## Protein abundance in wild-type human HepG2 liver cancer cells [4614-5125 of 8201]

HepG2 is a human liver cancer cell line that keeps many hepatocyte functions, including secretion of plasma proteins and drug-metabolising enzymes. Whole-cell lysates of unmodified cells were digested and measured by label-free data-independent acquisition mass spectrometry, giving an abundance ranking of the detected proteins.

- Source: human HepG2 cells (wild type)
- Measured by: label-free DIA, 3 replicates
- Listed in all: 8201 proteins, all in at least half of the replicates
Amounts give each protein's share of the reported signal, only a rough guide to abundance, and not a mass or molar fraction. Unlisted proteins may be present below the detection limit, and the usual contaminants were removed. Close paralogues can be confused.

rank	symbol	name	share (ppm)
4614	SURF1	Surfeit locus protein 1	16
4615	IMPA2	Inositol monophosphatase 2	16
4616	SMIM12	Small integral membrane protein 12	16
4617	CBLL1	E3 ubiquitin-protein ligase Hakai	16
4618	MEN1	Menin	16
4619	SLC25A12	Electrogenic aspartate/glutamate antiporter SLC25A12, mitochondrial	16
4620	RBPMS	RNA-binding protein with multiple splicing	16
4621	RAB2B	Ras-related protein Rab-2B	16
4622	USP25	Ubiquitin carboxyl-terminal hydrolase 25	16
4623	RAD1	Cell cycle checkpoint protein RAD1	16
4624	XPNPEP3	Xaa-Pro aminopeptidase 3	16
4625	ARMC5	Armadillo repeat-containing protein 5	16
4626	WBP4	WW domain-binding protein 4	16
4627	LRCH4	Leucine-rich repeat and calponin homology domain-containing protein 4	16
4628	B4GALT2	Beta-1,4-galactosyltransferase 2	16
4629	MTRF1	Peptide chain release factor 1, mitochondrial	16
4630	RALGPS2	Ras-specific guanine nucleotide-releasing factor RalGPS2	16
4631	PCTP	Phosphatidylcholine transfer protein	16
4632	SMAP2	Stromal membrane-associated protein 2	16
4633	USP24	Ubiquitin carboxyl-terminal hydrolase 24	15
4634	MOSPD2	Motile sperm domain-containing protein 2	15
4635	PANK4	4'-phosphopantetheine phosphatase	15
4636	VPS51	Vacuolar protein sorting-associated protein 51 homolog	15
4637	SCLY	Selenocysteine lyase	15
4638	NCDN	Neurochondrin	15
4639	VPS13D	Intermembrane lipid transfer protein VPS13D	15
4640	ITPR3	Inositol 1,4,5-trisphosphate-gated calcium channel ITPR3	15
4641	PTRH1	Peptidyl-tRNA hydrolase	15
4642	PPIE	Peptidyl-prolyl cis-trans isomerase E	15
4643	TP53BP2	Apoptosis-stimulating of p53 protein 2	15
4644	NCBP3	Nuclear cap-binding protein subunit 3	15
4645	CDC26	Anaphase-promoting complex subunit CDC26	15
4646	TDP2	Tyrosyl-DNA phosphodiesterase 2	15
4647	CTU2	Cytoplasmic tRNA 2-thiolation protein 2	15
4648	NAT1	Arylamine N-acetyltransferase 1	15
4649	RNF149	E3 ubiquitin-protein ligase RNF149	15
4650	HEATR6	HEAT repeat-containing protein 6	15
4651	RNASEH2B	Ribonuclease H2 subunit B	15
4652	SEPTIN6	Septin-6	15
4653	SMG9	Nonsense-mediated mRNA decay factor SMG9	15
4654	TARBP2	RISC-loading complex subunit TARBP2	15
4655	URGCP	Up-regulator of cell proliferation	15
4656	OGDHL	2-oxoglutarate dehydrogenase-like, mitochondrial	15
4657	PANK1	Pantothenate kinase 1	15
4658	UGT2B10	UDP-glucuronosyltransferase 2B10	15
4659	SLC30A1	Proton-coupled zinc antiporter SLC30A1	15
4660	TSEN54	tRNA-splicing endonuclease subunit Sen54	15
4661	MORC2	ATPase MORC2	15
4662	HKDC1	Hexokinase HKDC1	15
4663	MMGT1	ER membrane protein complex subunit 5	15
4664	RBM41	RNA-binding protein 41	15
4665	SORBS2	Sorbin and SH3 domain containing 2	15
4666	TASOR2	Protein TASOR 2	15
4667	CDC40	Pre-mRNA-processing factor 17	15
4668	VPS50	Syndetin	15
4669	RUSF1	RUS family member 1	15
4670	RMDN2	Regulator of microtubule dynamics protein 2	15
4671	SNAPIN	SNARE-associated protein Snapin	15
4672	TBC1D10B	TBC1 domain family member 10B	15
4673	ACBD7	Acyl-CoA-binding domain-containing protein 7	15
4674	PALMD	Palmdelphin	15
4675	C1GALT1C1	C1GALT1-specific chaperone 1	15
4676	CKS2	Cyclin-dependent kinases regulatory subunit 2	15
4677	MRPL30	Large ribosomal subunit protein uL30m	15
4678	COMMD8	COMM domain-containing protein 8	15
4679	TBC1D2B	TBC1 domain family member 2B	15
4680	TM7SF2	Delta(14)-sterol reductase TM7SF2	15
4681	HSP90AA2P	Heat shock protein HSP 90-alpha A2	15
4682	SLC4A2	Anion exchange protein 2	15
4683	TTC5	Tetratricopeptide repeat protein 5	15
4684	COPS7A	COP9 signalosome complex subunit 7a	15
4685	PLCD3	1-phosphatidylinositol 4,5-bisphosphate phosphodiesterase delta-3	15
4686	PGGT1B	Geranylgeranyl transferase type-1 subunit beta	15
4687	METTL5	rRNA N(6)-adenosine-methyltransferase METTL5	15
4688	AKAP13	A-kinase anchor protein 13	15
4689	CTDSPL	CTD small phosphatase-like protein	15
4690	SLC7A11	Cystine/glutamate transporter	15
4691	COMMD6	COMM domain-containing protein 6	15
4692	TERF2IP	Telomeric repeat-binding factor 2-interacting protein 1	15
4693	CLYBL	Citramalyl-CoA lyase, mitochondrial	15
4694	PLEKHA5	Pleckstrin homology domain-containing family A member 5	15
4695	TNRC6B	Trinucleotide repeat-containing gene 6B protein	15
4696	TMEM126B	Complex I assembly factor TMEM126B, mitochondrial	15
4697	VPS18	Vacuolar protein sorting-associated protein 18 homolog	15
4698	STRADB	STE20-related kinase adapter protein beta	15
4699	TTI2	TELO2-interacting protein 2	15
4700	P3H4	Endoplasmic reticulum protein SC65	15
4701	AKT1	RAC-alpha serine/threonine-protein kinase	15
4702	PGC	Gastricsin	15
4703	GHDC	GH3 domain-containing protein	15
4704	ZC3H7B	Zinc finger CCCH domain-containing protein 7B	15
4705	GNPAT	Dihydroxyacetone phosphate acyltransferase	15
4706	PUDP	Pseudouridine-5'-phosphatase	15
4707	SLK	STE20-like serine/threonine-protein kinase	15
4708	ANAPC4	Anaphase-promoting complex subunit 4	15
4709	COQ5	2-methoxy-6-polyprenyl-1,4-benzoquinol methylase, mitochondrial	15
4710	GINS1	DNA replication complex GINS protein PSF1	15
4711	MYO5B	Unconventional myosin-Vb	15
4712	DNAJB12	DnaJ homolog subfamily B member 12	15
4713	SYNE2	Nesprin-2	15
4714	BRI3BP	BRI3-binding protein	15
4715	XPO6	Exportin-6	15
4716	TRIM11	E3 ubiquitin-protein ligase TRIM11	15
4717	MXRA8	Matrix remodeling-associated protein 8	15
4718	PDZK1	Na(+)/H(+) exchange regulatory cofactor NHE-RF3	15
4719	SERPINA4	Kallistatin	15
4720	RIOK1	Serine/threonine-protein kinase RIO1	15
4721	IFI35	Interferon-induced 35 kDa protein	15
4722	SCML2	Sex comb on midleg-like protein 2	15
4723	TM2D3	TM2 domain-containing protein 3	15
4724	MEPCE	7SK snRNA methylphosphate capping enzyme	15
4725	DNAAF10	Dynein axonemal assembly factor 10	15
4726	SHC1	SHC-transforming protein 1	15
4727	BAK1	Bcl-2 homologous antagonist/killer	15
4728	ANKMY2	Ankyrin repeat and MYND domain-containing protein 2	15
4729	SULT1C2	Sulfotransferase 1C2	15
4730	CNOT6	CCR4-NOT transcription complex subunit 6	15
4731	HAUS3	HAUS augmin-like complex subunit 3	15
4732	C1orf43	Protein C1orf43	15
4733	ZNF445	Zinc finger protein 445	15
4734	DMTN	Dematin	15
4735	PHACTR4	Phosphatase and actin regulator 4	15
4736	ENDOD1	Endonuclease domain-containing 1 protein	15
4737	NEDD4	E3 ubiquitin-protein ligase NEDD4	15
4738	FBXL18	F-box/LRR-repeat protein 18	15
4739	BCKDHA	2-oxoisovalerate dehydrogenase subunit alpha, mitochondrial	15
4740	DAGLA	Diacylglycerol lipase-alpha	15
4741	SPHK1	Sphingosine kinase 1	15
4742	TCEAL4	Transcription elongation factor A protein-like 4	15
4743	GUK1	Guanylate kinase	15
4744	SMDT1	Essential MCU regulator, mitochondrial	15
4745	MTO1	5-taurinomethyluridine-[tRNA] synthase subunit MTO1, mitochondrial	15
4746	TMEM165	Putative divalent cation/proton antiporter TMEM165	15
4747	GPS2	G protein pathway suppressor 2	15
4748	NSMCE1	Non-structural maintenance of chromosomes element 1 homolog	15
4749	NADSYN1	Glutamine-dependent NAD(+) synthetase	15
4750	KRI1	Protein KRI1 homolog	15
4751	HSCB	Iron-sulfur cluster co-chaperone protein HscB	15
4752	TVP23B	Golgi apparatus membrane protein TVP23 homolog B	15
4753	NAB2	NGFI-A-binding protein 2	15
4754	HIRA	Protein HIRA	15
4755	RIMOC1	RAB7A-interacting MON1-CCZ1 complex subunit 1	15
4756	SPINDOC	Spindlin interactor and repressor of chromatin-binding protein	15
4757	TRIM32	E3 ubiquitin-protein ligase TRIM32	15
4758	CPB2	Carboxypeptidase B2	15
4759	MCF2L	Guanine nucleotide exchange factor DBS	14
4760	SPRY4	Protein sprouty homolog 4	14
4761	AP1AR	AP-1 complex-associated regulatory protein	14
4762	ANKRD40	Ankyrin repeat domain-containing protein 40	14
4763	ANKHD1	Ankyrin repeat and KH domain-containing protein 1	14
4764	NDUFV3	NADH dehydrogenase [ubiquinone] flavoprotein 3, mitochondrial	14
4765	DAAM1	Disheveled-associated activator of morphogenesis 1	14
4766	EPS8	Epidermal growth factor receptor kinase substrate 8	14
4767	USP46	Ubiquitin carboxyl-terminal hydrolase 46	14
4768	DGCR8	Microprocessor complex subunit DGCR8	14
4769	PDCD4	Programmed cell death protein 4	14
4770	TFE3	Transcription factor E3	14
4771	PURB	Transcriptional regulator protein Pur-beta	14
4772	MADD	MAP kinase-activating death domain protein	14
4773	ANAPC5	Anaphase-promoting complex subunit 5	14
4774	RNF40	E3 ubiquitin-protein ligase BRE1B	14
4775	HACL1	2-hydroxyacyl-CoA lyase 1	14
4776	ODR4	Protein odr-4 homolog	14
4777	WASL	Actin nucleation-promoting factor WASL	14
4778	SENP3	Sentrin-specific protease 3	14
4779	ERGIC2	Endoplasmic reticulum-Golgi intermediate compartment protein 2	14
4780	RSRC2	Arginine/serine-rich coiled-coil protein 2	14
4781	AMFR	E3 ubiquitin-protein ligase AMFR	14
4782	LRRC20	Leucine-rich repeat-containing protein 20	14
4783	AIG1	Androgen-induced gene 1 protein	14
4784	WASH6P	WAS protein family homolog 6	14
4785	RBP1	Retinol-binding protein 1	14
4786	RBM7	RNA-binding protein 7	14
4787	UBA7	Ubiquitin-like modifier-activating enzyme 7	14
4788	TAMM41	Phosphatidate cytidylyltransferase, mitochondrial	14
4789	GCFC2	Intron Large complex component GCFC2	14
4790	TMEM106A	Transmembrane protein 106A	14
4791	UVRAG	UV radiation resistance-associated gene protein	14
4792	CENPE	Centromere-associated protein E	14
4793	TMLHE	Trimethyllysine dioxygenase, mitochondrial	14
4794	PCBD2	Pterin-4-alpha-carbinolamine dehydratase 2	14
4795	MARK2	Serine/threonine-protein kinase MARK2	14
4796	NLRX1	NLR family member X1	14
4797	ZMYM4	Zinc finger MYM-type protein 4	14
4798	TXNDC15	Thioredoxin domain-containing protein 15	14
4799	C8orf33	UPF0488 protein C8orf33	14
4800	RNF123	E3 ubiquitin-protein ligase RNF123	14
4801	ERCC3	General transcription and DNA repair factor IIH helicase/translocase subunit XPB	14
4802	PGAP6	Post-GPI attachment to proteins factor 6	14
4803	LAMTOR5	Ragulator complex protein LAMTOR5	14
4804	RAB29	Ras-related protein Rab-7L1	14
4805	RPUSD3	Mitochondrial mRNA pseudouridine synthase RPUSD3	14
4806	TRADD	Tumor necrosis factor receptor type 1-associated DEATH domain protein	14
4807	NSMCE4A	Non-structural maintenance of chromosomes element 4 homolog A	14
4808	INTS14	Integrator complex subunit 14	14
4809	SLC35D1	Nucleotide sugar transporter SLC35D1	14
4810	BOLA1	BolA-like protein 1	14
4811	COMMD5	COMM domain-containing protein 5	14
4812	SLC7A6	Y+L amino acid transporter 2	14
4813	ESS2	Splicing factor ESS-2 homolog	14
4814	COLGALT2	Procollagen galactosyltransferase 2	14
4815	KIF16B	Kinesin-like protein KIF16B	14
4816	DPY19L1	Dpy-19 like C-mannosyltransferase 1	14
4817	NCOR1	Nuclear receptor corepressor 1	14
4818	NET1	Neuroepithelial cell-transforming gene 1 protein	14
4819	REXO4	RNA exonuclease 4	14
4820	BAG3	BAG family molecular chaperone regulator 3	14
4821	PI4KB	Phosphatidylinositol 4-kinase beta	14
4822	MTSS2	Protein MTSS 2	14
4823	FECH	Ferrochelatase, mitochondrial	14
4824	CLN3	Battenin	14
4825	CKMT1A	Creatine kinase U-type, mitochondrial	14
4826	HSD17B8	(3R)-3-hydroxyacyl-CoA dehydrogenase	14
4827	DQX1	ATP-dependent RNA helicase homolog DQX1	14
4828	AKAP12	A-kinase anchor protein 12	14
4829	NME4	Nucleoside diphosphate kinase, mitochondrial	14
4830	PTPRA	Receptor-type tyrosine-protein phosphatase alpha	14
4831	DIP2A	Disco-interacting protein 2 homolog A	14
4832	CCNT1	Cyclin-T1	14
4833	SUZ12	Polycomb protein SUZ12	14
4834	GTF2H4	General transcription factor IIH subunit 4	14
4835	UXT	Protein UXT	14
4836	CPSF4	Cleavage and polyadenylation specificity factor subunit 4	14
4837	TNFAIP8	Tumor necrosis factor alpha-induced protein 8	14
4838	EVA1A	Protein eva-1 homolog A	14
4839	DENND10	DENN domain-containing protein 10	14
4840	STAM2	Signal transducing adapter molecule 2	14
4841	SLC13A5	Na(+)/citrate cotransporter	14
4842	SLC39A7	Zinc transporter SLC39A7	14
4843	VPS52	Vacuolar protein sorting-associated protein 52 homolog	14
4844	CDCA8	Borealin	14
4845	TMEM201	Transmembrane protein 201	14
4846	HMGCR	3-hydroxy-3-methylglutaryl-coenzyme A reductase	14
4847	INTS12	Integrator complex subunit 12	14
4848	NUDT2	Bis(5'-nucleosyl)-tetraphosphatase [asymmetrical]	14
4849	TTC7A	Tetratricopeptide repeat protein 7A	14
4850	SIRT3	NAD-dependent protein deacetylase sirtuin-3, mitochondrial	14
4851	CHMP2A	Charged multivesicular body protein 2a	14
4852	DPAGT1	UDP-N-acetylglucosamine--dolichyl-phosphate N-acetylglucosaminephosphotransferase	14
4853	PDK3	[Pyruvate dehydrogenase (acetyl-transferring)] kinase isozyme 3, mitochondrial	14
4854	BST2	Bone marrow stromal antigen 2	14
4855	ZKSCAN8	Zinc finger protein with KRAB and SCAN domains 8	14
4856	CLCN5	H(+)/Cl(-) exchange transporter 5	14
4857	ETNK1	Ethanolamine kinase 1	14
4858	CIP2A	Protein CIP2A	14
4859	MRPS12	Small ribosomal subunit protein uS12m	14
4860	CNOT2	CCR4-NOT transcription complex subunit 2	14
4861	FARS2	Phenylalanine--tRNA ligase, mitochondrial	14
4862	INPP5F	Phosphatidylinositide phosphatase SAC2	14
4863	GNL3L	Guanine nucleotide-binding protein-like 3-like protein	14
4864	APPL2	DCC-interacting protein 13-beta	14
4865	NGLY1	Peptide-N(4)-(N-acetyl-beta-glucosaminyl)asparagine amidase	14
4866	SLC44A1	Choline transporter-like protein 1	14
4867	DUSP12	Dual specificity protein phosphatase 12	14
4868	INSR	Insulin receptor	14
4869	PHF6	PHD finger protein 6	14
4870	MED18	Mediator of RNA polymerase II transcription subunit 18	14
4871	MED20	Mediator of RNA polymerase II transcription subunit 20	14
4872	ZNG1A	Zinc-regulated GTPase metalloprotein activator 1A	14
4873	ACBD6	Acyl-CoA-binding domain-containing protein 6	14
4874	MPP1	55 kDa erythrocyte membrane protein	14
4875	GLA	Alpha-galactosidase A	14
4876	SVIL	Supervillin	14
4877	RAD51	DNA repair protein RAD51 homolog 1	14
4878	FAM193A		14
4879	MDK	Midkine	14
4880	ESPL1	Separin	14
4881	SHANK2	SH3 and multiple ankyrin repeat domains protein 2	14
4882	PEX16	Peroxisomal membrane protein PEX16	14
4883	PTGR3	Prostaglandin reductase 3	13
4884	HDAC4	Histone deacetylase 4	13
4885	TIMM21	Mitochondrial import inner membrane translocase subunit Tim21	13
4886	BAG4	BAG family molecular chaperone regulator 4	13
4887	BCL2L13	Bcl-2-like protein 13	13
4888	EZH2	Histone-lysine N-methyltransferase EZH2	13
4889	SYNJ2	Synaptojanin-2	13
4890	TSEN15	tRNA-splicing endonuclease subunit Sen15	13
4891	PXK	PX domain-containing protein kinase-like protein	13
4892	SUOX	Sulfite oxidase, mitochondrial	13
4893	TTC19	Tetratricopeptide repeat protein 19, mitochondrial	13
4894	GUSB	Beta-glucuronidase	13
4895	TXNRD2	Thioredoxin reductase 2, mitochondrial	13
4896	SEPHS2	Selenide, water dikinase 2	13
4897	MDC1	Mediator of DNA damage checkpoint protein 1	13
4898	MINK1	Misshapen-like kinase 1	13
4899	CDC42BPB	Serine/threonine-protein kinase MRCK beta	13
4900	MSRB2	Methionine-R-sulfoxide reductase B2, mitochondrial	13
4901	MGAT4B	Alpha-1,3-mannosyl-glycoprotein 4-beta-N-acetylglucosaminyltransferase B	13
4902	PHF14	PHD finger protein 14	13
4903	TAOK3	Serine/threonine-protein kinase TAO3	13
4904	STAG1	Cohesin subunit SA-1	13
4905	SIPA1L3	Signal-induced proliferation-associated 1-like protein 3	13
4906	CC2D1B	Coiled-coil and C2 domain-containing protein 1B	13
4907	SERPINB8	Serpin B8	13
4908	INPP1	Inositol polyphosphate 1-phosphatase	13
4909	CWF19L2	CWF19-like protein 2	13
4910	POSTN	Periostin	13
4911	ALKBH6	Probable RNA/DNA demethylase ALKBH6	13
4912	HSPG2	Basement membrane-specific heparan sulfate proteoglycan core protein	13
4913	CASP10	Caspase-10	13
4914	TMEM135	Transmembrane protein 135	13
4915	PLEKHA6	Pleckstrin homology domain-containing family A member 6	13
4916	GSK3A	Glycogen synthase kinase-3 alpha	13
4917	POLE4	DNA polymerase epsilon subunit 4	13
4918	POLR2I	DNA-directed RNA polymerase II subunit RPB9	13
4919	TBCEL	Tubulin-specific chaperone cofactor E-like protein	13
4920	RRP8	Ribosomal RNA-processing protein 8	13
4921	DNTTIP1	Deoxynucleotidyltransferase terminal-interacting protein 1	13
4922	RIPOR1	Rho family-interacting cell polarization regulator 1	13
4923	TYK2	Non-receptor tyrosine-protein kinase TYK2	13
4924	APOOL	MICOS complex subunit MIC27	13
4925	ZNF114	Zinc finger protein 114	13
4926	MBNL3	Muscleblind-like protein 3	13
4927	VANGL1	Vang-like protein 1	13
4928	CCDC93	Coiled-coil domain-containing protein 93	13
4929	EP300	Histone acetyltransferase p300	13
4930	MLYCD	Malonyl-CoA decarboxylase, mitochondrial	13
4931	ATP6V0A2	V-type proton ATPase 116 kDa subunit a 2	13
4932	NEK3	Serine/threonine-protein kinase Nek3	13
4933	CDYL	Chromodomain Y-like protein	13
4934	BLOC1S4	Biogenesis of lysosome-related organelles complex 1 subunit 4	13
4935	TACC3	Transforming acidic coiled-coil-containing protein 3	13
4936	CHURC1-FNTB	Protein Churchill	13
4937	NRF1	Nuclear respiratory factor 1	13
4938	TRMU	Mitochondrial tRNA-specific 2-thiouridylase 1	13
4939	C1orf122	Uncharacterized protein C1orf122	13
4940	NDEL1	Nuclear distribution protein nudE-like 1	13
4941	ALKBH5	RNA demethylase ALKBH5	13
4942	C19orf12	Protein C19orf12	13
4943	TMEM87B	Transmembrane protein 87B	13
4944	OPA3	Optic atrophy 3 protein	13
4945	RABAC1	Prenylated Rab acceptor protein 1	13
4946	PARP2	Poly [ADP-ribose] polymerase 2	13
4947	MSRA	Mitochondrial peptide methionine sulfoxide reductase	13
4948	ARSA	Arylsulfatase A	13
4949	MICU2	Calcium uptake protein 2, mitochondrial	13
4950	FADD	FAS-associated death domain protein	13
4951	NR6A1	Nuclear receptor subfamily 6 group A member 1	13
4952	AOX1	Aldehyde oxidase	13
4953	CAMK1	Calcium/calmodulin-dependent protein kinase type 1	13
4954	VRK2	Serine/threonine-protein kinase VRK2	13
4955	COX14	Cytochrome c oxidase assembly protein COX14	13
4956	ARID1B	AT-rich interactive domain-containing protein 1B	13
4957	PHF10	PHD finger protein 10	13
4958	NR5A1	Steroidogenic factor 1	13
4959	GOLM2	Protein GOLM2	13
4960	ZWILCH	Protein zwilch homolog	13
4961	TENT5A	Terminal nucleotidyltransferase 5A	13
4962	SUN1	Sad1 and UNC84 domain containing 1	13
4963	CGGBP1	CGG triplet repeat-binding protein 1	13
4964	RERE	Arginine-glutamic acid dipeptide repeats protein	13
4965	PRXL2B	Prostamide/prostaglandin F synthase	13
4966	RIOX1	Ribosomal oxygenase 1	13
4967	CD7	T-cell antigen CD7	13
4968	SLTM	SAFB-like transcription modulator	13
4969	DCTN6	Dynactin subunit 6	13
4970	AKT2	RAC-beta serine/threonine-protein kinase	13
4971	VPS28	Vacuolar protein sorting-associated protein 28 homolog	13
4972	QRICH1	Transcriptional regulator QRICH1	13
4973	SYNRG	Synergin gamma	13
4974	PTPRG	Receptor-type tyrosine-protein phosphatase gamma	13
4975	LUZP1	Leucine zipper protein 1	13
4976	NFKBIL1	NF-kappa-B inhibitor-like protein 1	13
4977	TTL	Tubulin--tyrosine ligase	13
4978	RBCK1	RanBP-type and C3HC4-type zinc finger-containing protein 1	13
4979	VAMP5	Vesicle-associated membrane protein 5	13
4980	MRPL36	Large ribosomal subunit protein bL36m	13
4981	TXNDC11	Thioredoxin domain-containing protein 11	13
4982	SFXN5	Sideroflexin-5	13
4983	RPP14	Ribonuclease P protein subunit p14	13
4984	NME7	Nucleoside diphosphate kinase homolog 7	13
4985	HPS3	BLOC-2 complex member HPS3	13
4986	TKTL2	Transketolase-like protein 2	13
4987	CCDC59	Thyroid transcription factor 1-associated protein 26	13
4988	PDLIM3	PDZ and LIM domain protein 3	13
4989	DTX3L	E3 ubiquitin-protein ligase DTX3L	13
4990	DNAJB14	DnaJ homolog subfamily B member 14	13
4991	AGTRAP	Type-1 angiotensin II receptor-associated protein	13
4992	TMEM101	Transmembrane protein 101	13
4993	EMC6	ER membrane protein complex subunit 6	13
4994	CYBC1	Cytochrome b-245 chaperone 1	13
4995	GABARAP	Gamma-aminobutyric acid receptor-associated protein	13
4996	ZC3HC1	Zinc finger C3HC-type protein 1	13
4997	AMDHD2	N-acetylglucosamine-6-phosphate deacetylase	13
4998	PALLD	Palladin	13
4999	DCDC2	Doublecortin domain-containing protein 2	13
5000	PSMB10	Proteasome subunit beta type-10	13
5001	SSH3	Protein phosphatase Slingshot homolog 3	13
5002	RGS12	Regulator of G-protein signaling 12	13
5003	FRRS1	Ferric-chelate reductase 1	13
5004	FBLIM1	Filamin-binding LIM protein 1	13
5005	NBN	Nibrin	13
5006	FBXO17	F-box only protein 17	13
5007	TMEM30A	Cell cycle control protein 50A	13
5008	PIAS4	E3 SUMO-protein ligase PIAS4	13
5009	CHAF1A	Chromatin assembly factor 1 subunit A	13
5010	POLR2J/POLR2J3	DNA-directed RNA polymerase II subunit RPB11-a	13
5011	PPP1R11	E3 ubiquitin-protein ligase PPP1R11	12
5012	FNBP4	Formin-binding protein 4	12
5013	TUT4	Terminal uridylyltransferase 4	12
5014	IFITM3	Interferon-induced transmembrane protein 3	12
5015	WIZ	Protein Wiz	12
5016	ERCC6	DNA excision repair protein ERCC-6	12
5017	SRGAP2	SLIT-ROBO Rho GTPase-activating protein 2	12
5018	PARP14	Protein mono-ADP-ribosyltransferase PARP14	12
5019	FARP2	FERM, ARHGEF and pleckstrin domain-containing protein 2	12
5020	ZNF787	Zinc finger protein 787	12
5021	ARPP19	cAMP-regulated phosphoprotein 19	12
5022	HSP90AA4P	Putative heat shock protein HSP 90-alpha A4	12
5023	CLN6	Ceroid-lipofuscinosis neuronal protein 6	12
5024	RPAP1	RNA polymerase II-associated protein 1	12
5025	HMCES	Abasic site processing protein HMCES	12
5026	PIGG	GPI ethanolamine phosphate transferase 2, catalytic subunit	12
5027	ITSN2	Intersectin-2	12
5028	FEZ2	Fasciculation and elongation protein zeta-2	12
5029	MKNK1	MAP kinase-interacting serine/threonine-protein kinase 1	12
5030	GGA3	ADP-ribosylation factor-binding protein GGA3	12
5031	SETD2	Histone-lysine N-methyltransferase SETD2	12
5032	GPX4	Phospholipid hydroperoxide glutathione peroxidase GPX4	12
5033	EGFR	Epidermal growth factor receptor	12
5034	WNK1	Serine/threonine-protein kinase WNK1	12
5035	MAP2K7	Dual specificity mitogen-activated protein kinase kinase 7	12
5036	THTPA	Thiamine-triphosphatase	12
5037	DENND4C	DENN domain-containing protein 4C	12
5038	TMEM181	Transmembrane protein 181	12
5039	FBXL12	F-box/LRR-repeat protein 12	12
5040	SLC23A2	Solute carrier family 23 member 2	12
5041	DCAF16	DDB1- and CUL4-associated factor 16	12
5042	GGA1	ADP-ribosylation factor-binding protein GGA1	12
5043	GUF1	Translation factor GUF1, mitochondrial	12
5044	PLCZ1	1-phosphatidylinositol 4,5-bisphosphate phosphodiesterase zeta-1	12
5045	KLHDC3	Kelch domain-containing protein 3	12
5046	ZNF428	Zinc finger protein 428	12
5047	TDRD3	Tudor domain-containing protein 3	12
5048	SMG8	Nonsense-mediated mRNA decay factor SMG8	12
5049	EML2	Echinoderm microtubule-associated protein-like 2	12
5050	CCDC69	Coiled-coil domain-containing protein 69	12
5051	POGZ	Pogo transposable element with ZNF domain	12
5052	KTI12	Protein KTI12 homolog	12
5053	PIP4K2B	Phosphatidylinositol 5-phosphate 4-kinase type-2 beta	12
5054	ATG13	Autophagy-related protein 13	12
5055	SREBF2	Sterol regulatory element-binding protein 2	12
5056	MED22	Mediator of RNA polymerase II transcription subunit 22	12
5057	TYW1	S-adenosyl-L-methionine-dependent tRNA 4-demethylwyosine synthase TYW1	12
5058	LDHD	Probable D-lactate dehydrogenase, mitochondrial	12
5059	CHML	Rab proteins geranylgeranyltransferase component A 2	12
5060	ECSIT	Evolutionarily conserved signaling intermediate in Toll pathway, mitochondrial	12
5061	LRRC14	Leucine-rich repeat-containing protein 14	12
5062	NFYA	Nuclear transcription factor Y subunit alpha	12
5063	EBAG9	Receptor-binding cancer antigen expressed on SiSo cells	12
5064	FIG4	Polyphosphoinositide phosphatase	12
5065	KCMF1	E3 ubiquitin-protein ligase KCMF1	12
5066	METTL8	tRNA N(3)-cytidine methyltransferase	12
5067	ARRB2	Beta-arrestin-2	12
5068	RELL1	RELT-like protein 1	12
5069	ZNF281	Zinc finger protein 281	12
5070	PNPLA4	Patatin-like phospholipase domain-containing protein 4	12
5071	GRB10	Growth factor receptor-bound protein 10	12
5072	GSTM4	Glutathione S-transferase Mu 4	12
5073	SLC11A2	Solute carrier family 11 member 2	12
5074	AIDA	Axin interactor, dorsalization-associated protein	12
5075	CP	Ceruloplasmin	12
5076	CEP350	Centrosome-associated protein 350	12
5077	BAZ2A	Bromodomain adjacent to zinc finger domain protein 2A	12
5078	CALCOCO2	Calcium-binding and coiled-coil domain-containing protein 2	12
5079	FOXA1	Hepatocyte nuclear factor 3-alpha	12
5080	WDR73	Integrator complex assembly factor WDR73	12
5081	BRPF1	Peregrin	12
5082	CAMSAP1	Calmodulin-regulated spectrin-associated protein 1	12
5083	CCDC91	Coiled-coil domain-containing protein 91	12
5084	USP4	Ubiquitin carboxyl-terminal hydrolase 4	12
5085	PHF19	PHD finger protein 19	12
5086	TRAF2	TNF receptor-associated factor 2	12
5087	ACAD8	Isobutyryl-CoA dehydrogenase, mitochondrial	12
5088	ZC3H7A	Zinc finger CCCH domain-containing protein 7A	12
5089	SLC25A17	Peroxisomal membrane protein PMP34	12
5090	TBPL1	TATA box-binding protein-like 1	12
5091	C4BPA	C4b-binding protein alpha chain	12
5092	CANT1	Soluble calcium-activated nucleotidase 1	12
5093	MANEAL	Glycoprotein endo-alpha-1,2-mannosidase-like protein	12
5094	CHD9	Chromodomain-helicase-DNA-binding protein 9	12
5095	MAPKAPK3	MAP kinase-activated protein kinase 3	12
5096	ERBIN	Erbin	12
5097	PPP2R5C	Serine/threonine-protein phosphatase 2A 56 kDa regulatory subunit	12
5098	VMA12	Vacuolar ATPase assembly protein VMA12	12
5099	EHMT2	[histone H3]-lysine(9) N-methyltransferase	12
5100	ENTPD6	Ectonucleoside triphosphate diphosphohydrolase 6	12
5101	PHF8	Histone lysine demethylase PHF8	12
5102	POP7	Ribonuclease P protein subunit p20	12
5103	GALT	Galactose-1-phosphate uridylyltransferase	12
5104	DNAJC16	DnaJ homolog subfamily C member 16	12
5105	LGALSL	Galectin-related protein	12
5106	PGPEP1	Pyroglutamyl-peptidase 1	12
5107	HIF1AN	Hypoxia-inducible factor 1-alpha inhibitor	12
5108	NUB1	NEDD8 ultimate buster 1	12
5109	PRKCZ	Protein kinase C zeta type	12
5110	RMI2	RecQ-mediated genome instability protein 2	12
5111	NTAN1	Protein N-terminal asparagine amidohydrolase	12
5112	IFRD2	Interferon-related developmental regulator 2	12
5113	KIAA1671	Uncharacterized protein KIAA1671	12
5114	DIAPH3	Protein diaphanous homolog 3	12
5115	PHLDA3	Pleckstrin homology-like domain family A member 3	12
5116	CNOT11	CCR4-NOT transcription complex subunit 11	12
5117	DVL1	Segment polarity protein dishevelled homolog DVL-1	12
5118	MED23	Mediator of RNA polymerase II transcription subunit 23	12
5119	PATL1	Protein PAT1 homolog 1	12
5120	TMBIM6	Bax inhibitor 1	12
5121	BNIP2	BCL2/adenovirus E1B 19 kDa protein-interacting protein 2	12
5122	NOL8	Nucleolar protein 8	12
5123	FLAD1	FAD synthase	12
5124	TOR1AIP2	Torsin-1A-interacting protein 2	12
5125	CAPG	Macrophage-capping protein	12